# Homo sapiens CTDSP1, Carboxy-terminal domain RNA polymerase II polypeptide A small phosphatase 1

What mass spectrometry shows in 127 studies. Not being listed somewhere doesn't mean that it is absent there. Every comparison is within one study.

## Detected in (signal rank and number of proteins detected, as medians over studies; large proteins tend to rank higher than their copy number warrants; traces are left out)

- neutrophils	#1700 of 4100 (2 studies, 1300 to 2100)
- platelets	#1700 of 3800 (2 studies, 1400 to 2000)
- skin fibroblasts	#2800 of 7300 (2 studies, 1700 to 3800)
- synovial membrane	#2800 of 7000 (1 study)
- blood neutrophils	#2200 of 4000 (5 studies, 1700 to 2700)
- blood	#2000 of 3400 (1 study)
- MFM223 and MDA-MB-231 cells	#3100 of 6900 (1 study)
- peripheral blood mononuclear cells	#3000 of 6500 (2 studies, 1800 to 4300)
- HCT-15 cells	#3000 of 5400 (1 study)
- LS180 cells	#4400 of 11000 (1 study)
- lung tumor	#3400 of 6600 (2 studies, 3200 to 3700)
- hepatocytes	#2900 of 4500 (1 study)
- cardiac organoids	#3500 of 6600 (1 study)
- keratinocytes	#2800 of 4300 (1 study)
- proximal tubular epithelial cells	#3600 of 6400 (1 study)
- CD4+ T cells	#4000 of 7700 (2 studies, 3500 to 4400)
- jejunal enteroids	#3700 of 6700 (1 study)
- AML cells	#3700 of 6600 (1 study)
- HepG2 cells	#4100 of 7800 (9 studies, middle half 3400 to 5100)
- N/TERT-1 keratinocytes	#3900 of 6900 (1 study)
- thoracic aorta	#4000 of 6800 (1 study)
- exocrine pancreas	#4100 of 6700 (1 study)
- IMR-90 cells	#4300 of 7500 (1 study)
- Ramos cells	#4200 of 6800 (1 study)
- PSN1 cells	#4800 of 8900 (1 study)
- dermal fibroblasts	#3900 of 5800 (3 studies, 3300 to 5000)
- A549 cells	#4800 of 8700 (2 studies, 3500 to 6000)
- kidney cortex	#4000 of 6200 (1 study)
- GP2d cells	#4200 of 6700 (1 study)
- monocyte-derived macrophages	#3900 of 5800 (1 study)
- mesangial cells	#4300 of 6800 (1 study)
- 1BR3-hTERT cells	#4500 of 7400 (1 study)
- MIA PaCa-2 cells	#4900 of 8600 (1 study)
- HCT116 cells	#4500 of 7200 (5 studies, 3200 to 5800)
- HAP1 cells	#4800 of 7800 (2 studies, 4300 to 5300)
- colon goblet cells	#4500 of 6800 (1 study)
- U2OS cells	#5300 of 9300 (2 studies, 4400 to 6100)
- iPSC-derived macrophages	#4700 of 7200 (2 studies, 3400 to 5900)
- KM12 cells	#4500 of 6700 (1 study)
- HT-29 cells	#5400 of 9400 (2 studies, 5200 to 5500)
- liver	#4800 of 7500 (2 studies, 4200 to 5400)
- cholangiocytes	#4800 of 7500 (1 study)
- 1321N1 cells	#5800 of 11000 (1 study)
- prostate cancer cells	#5500 of 9600 (1 study)
- articular chondrocytes	#4800 of 7200 (1 study)
- Ewing sarcoma cells	#4800 of 7300 (1 study)
- HEK293 cells	#5400 of 9000 (2 studies, 4200 to 6600)
- microglia	#4800 of 7200 (1 study)
- liver endothelial cells	#5200 of 8400 (1 study)
- Huh7 cells	#5500 of 9000 (4 studies, 4800 to 7300)
- HEK293 Flp-In cells	#5300 of 8400 (1 study)
- MDA-MB-231 cells	#5600 of 9400 (1 study)
- leukemic stem/progenitor cells	#5200 of 7800 (1 study)
- PC-3 cells	#5300 of 8300 (2 studies, 4400 to 6300)
- blood outgrowth endothelial cells	#5400 of 8300 (1 study)
- melanoma	#5100 of 7300 (1 study)
- HUVEC	#5600 of 8900 (2 studies, 5500 to 5700)
- fibroblasts	#5100 of 7300 (1 study)
- HMy2.C1R cells	#5300 of 7700 (1 study)
- ARPE-19 cells	#5400 of 8300 (1 study)
- valve interstitial cells	#5200 of 7600 (1 study)
- colon organoids	#5200 of 7500 (1 study)
- aortic endothelial cells	#5600 of 8600 (1 study)
- MCF7 cells	#5300 of 7600 (3 studies, 3500 to 5500)
- mobilized peripheral blood CD34+ cells	#5600 of 8300 (1 study)
- MCF10A cells	#5600 of 8300 (2 studies, 4900 to 6300)
- SK-MEL-28 cells	#6400 of 11000 (1 study)
- brain endothelial cells	#5800 of 8500 (1 study)
- lung endothelial cells	#5800 of 8500 (1 study)
- endothelial colony forming cells	#5700 of 8300 (1 study)
- cardiac endothelial cells	#5800 of 8400 (1 study)
- ovarian tumor	#6000 of 8900 (1 study)
- iPSC-derived cardiomyocytes	#6700 of 11000 (1 study)
- A375 cells	#6100 of 9000 (1 study)
- kidney endothelial cells	#5900 of 8500 (1 study)
- SNU-C5 cells (Homo sapiens with Escherichia coli)	#6300 of 9100 (1 study)
- MDA-MB-468 cells	#7000 of 11000 (1 study)
- colorectal tumor	#6800 of 10000 (1 study)

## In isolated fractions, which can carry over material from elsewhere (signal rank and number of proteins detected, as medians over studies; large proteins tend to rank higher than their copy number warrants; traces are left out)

- amniotic fluid, extracellular vesicles	#870 of 3400 (1 study)
- SK-N-BE(2)-C cells, plasma membrane	#1400 of 4900 (1 study)

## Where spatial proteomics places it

- plasma membrane (UniProt gives nucleus)	Flp-In 293 cells, HFFF2 cells, fibroblasts, U2OS cells, SGBS preadipocytes, A549 cells

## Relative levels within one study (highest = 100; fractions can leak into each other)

- HCC1419 cells 100, CAL-51 cells 75, MDA-MB-157 cells 70, HCC38 cells 67, down to HCC1143 cells 49
- TALL-104 cells 100, SEM cells 86, KOPN-8 cells 81, MHH-CALL-2 cells 80, down to RPMI-8402 cells 32
- SNU-387 cells 100, HepG2 cells 87, HuH-1 cells 61, PLC/PRF/5 cells 54, down to PH5CH hepatocytes 19
- SNU-387 cells 100, HepG2 cells 88, HuH-1 cells 62, PLC/PRF/5 cells 54, down to PH5CM-LTb1 cells 15

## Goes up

- Torin vs DMSO — cultured human cells (FamC set) — 1.3-fold (n=4)
- embryoid body differentiation vs undifferentiated stem cells — embryoid bodies differentiated from human H9 embryonic stem cells vs human H9 embryonic stem cells — 1.4-fold (n=3)
- embryoid body differentiation vs undifferentiated stem cells — embryoid bodies differentiated from human HS980 embryonic stem cells vs human HS980 embryonic stem cells — 1.4-fold (n=3)
- LYSET knockout vs wild type — lysosomes purified from human HEK293T cells — 1.6-fold (n=3)
- day 17 of differentiation vs day 0 — human induced pluripotent stem cells differentiated into keratinocytes in culture — 1.7-fold (n=5)
- day 7 of differentiation vs day 0 iPSCs — human Ff-I01 iPSCs differentiated into hepatocyte-like cells in 2D culture — 3.1-fold (n=3)
- day 9 of differentiation vs day 0 iPSCs — human Ff-I01 iPSCs differentiated into hepatocyte-like cells in 2D culture — 2.8-fold (n=3)
- day 11 of differentiation vs day 0 iPSCs — human Ff-I01 iPSCs differentiated into hepatocyte-like cells in 2D culture — 2.7-fold (n=3)
- day 13 of differentiation vs day 0 iPSCs — human Ff-I01 iPSCs differentiated into hepatocyte-like cells in 2D culture — 4.1-fold (n=3); this study has 2 more such comparisons
- MYLIP knockdown vs non-targeting control — lysosomes isolated by Lyso-IP from human K562 CRISPRi cells (total lysosomal extract) — 1.8-fold (n=3)
- long-term estrogen-deprived (LTED) vs parental, both serum-starved and unstimulated — human MCF7 breast cancer cells — 1.8-fold (n=3)
- tamoxifen-resistant (TAMR) vs parental, both serum-starved and unstimulated — human MCF7 breast cancer cells — 2.2-fold (n=3)
- tamoxifen-resistant (TAMR) cells with 4-hydroxytamoxifen vs parental cells in normal medium — human MCF7 breast cancer cells — 2.1-fold (n=3)
- long-term estrogen deprivation vs parental regular medium — human MCF7 breast cancer cells — 1.6-fold (n=3)
- periprosthetic joint infection vs non-infectious arthroplasty failure — sonicate fluid from arthroplasty components removed at revision surgery from people — 2.3-fold (n=24)

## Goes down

- cisplatin vs dimethylformamide vehicle — human A549 lung carcinoma cells — 2.4-fold (n=5)
- STBD1 siRNA knockdown vs control siRNA — human clear cell renal cell carcinoma (ccRCC) cell line cells — 1.5-fold (n=3)
- covalent PIN1 inhibitor CL41 vs DMSO — cultured human cells — 1.5-fold (n=2)
- covalent PIN1 inhibitor CL71 vs DMSO — cultured human cells — 1.5-fold (n=2)
- covalent PIN1 inhibitor CL74 vs DMSO — cultured human cells — 1.3-fold (n=2)
- indisulam (24 h) vs DMSO — human HCT116 cells — 2.1-fold (n=6)
- miR-34a vs negative control siRNA — human HEK293T cells — 1.6-fold (n=5)
- abasic-modified miR-34a vs negative control siRNA — human HEK293T cells — 1.7-fold (n=5)
- DMAG-17 (3 days) vs untreated — proliferative early-passage human IMR90 lung fibroblasts — 1.6-fold (n=3)
- iPSC 201B7 vs parental dermal fibroblasts — human induced pluripotent stem cells 201B7 vs human dermal fibroblasts HDF1388 in culture — 2.3-fold (n=3)
- day 5 vs day 3 of doxycycline-induced NGN3 differentiation — human NGN3-inducible iPSC-derived neurons (NGN3m line) differentiated in culture — quantified only in Day 3 (n=3)
- ATP6V1E1 knockdown vs non-targeting control — lysosomes isolated by Lyso-IP from human K562 CRISPRi cells (total lysosomal extract) — 1.6-fold (n=3)
- lung tumor vs normal tumor-adjacent tissue — lung tissue of non-small cell lung cancer patients — 1.5-fold (n=25)
- 10 nM crenolanib plus 50 nM HPI-1 vs DMSO control — extracellular vesicles secreted by human MOLM-14 acute myeloid leukemia cells — 1.3-fold (n=3)
- reconditioning with whole blood vs decellularized — tissue-engineered human veins — 1.9-fold (n=15)

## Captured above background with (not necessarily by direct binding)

- Kir2.1 wild-type BioID vs transmembrane control BioID — BirA*-FLAG bait BioID streptavidin pull-downs from human Flp-In T-REx 293 cells — quantified only in Kir2.1 WT (n=3)
- EPHB6-BirA*-FLAG pull-down vs YFP-BirA*-FLAG control — streptavidin pull-downs from human Flp-In T-REx HEK293 cells expressing BirA* fusion proteins, treated with tetracycline and biotin — quantified only in EPHB6 bait (n=3)
- with hydroxylamine vs without hydroxylamine — acyl-biotin exchange pull-downs from human HEK293T cells — quantified only in with hydroxylamine (n=2)
- alk-16 labelling vs DMSO, both hydroxylamine eluted — click chemistry streptavidin pull-downs (hydroxylamine eluted) from human HEK293T cells — quantified only in alk-16 (n=3)
- EPHA2-BirA*-FLAG BioID vs YFP-BirA*-FLAG control — streptavidin pull-downs from human HEK293 T-REx cells expressing BirA*-FLAG fusions, induced with tetracycline and treated with biotin — quantified only in EPHA2 BioID (n=3)

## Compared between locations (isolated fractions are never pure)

- late vs early endosomes, infected without amphotericin B — Homo sapiens A549 cells — 1.7-fold higher (n=3)
- membrane/organelle fraction vs cytosol, resting cells — Homo sapiens CD4+ T cells — 2.4-fold higher (n=3)
- nuclear vs cytoplasmic fraction, mock-infected — Homo sapiens foreskin fibroblasts — 4.9-fold higher (n=3)
- HepG2 cells vs PH5CH hepatocytes — Homo sapiens — 4.4-fold higher (n=3)
- 100,000 g pellet vs 10,000 g pellet — extracellular vesicles from conditioned medium of human Jurkat cells — 3.8-fold higher (n=3)
- small extracellular vesicles vs cell lysate — human SW480 colorectal cancer cells — quantified only in SW480 sEV (n=3)
- large extracellular vesicles vs cell lysate — human SW480 colorectal cancer cells — quantified only in SW480 lEV (n=3)
- small extracellular vesicles vs cell lysate — human SW620 colorectal cancer cells — quantified only in SW620 sEV (n=3)
- large extracellular vesicles vs cell lysate — human SW620 colorectal cancer cells — quantified only in SW620 lEV (n=3)
- extracellular vesicles vs whole cell lysate — Homo sapiens trophectoderm stem cells — quantified only in EVs (n=6)

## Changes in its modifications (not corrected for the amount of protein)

- S4 phosphorylation (Q9GZU7): 10% serum (10 min) vs untreated — human cardiac myocytes (HCM) in culture — 1.8-fold lower (n=4)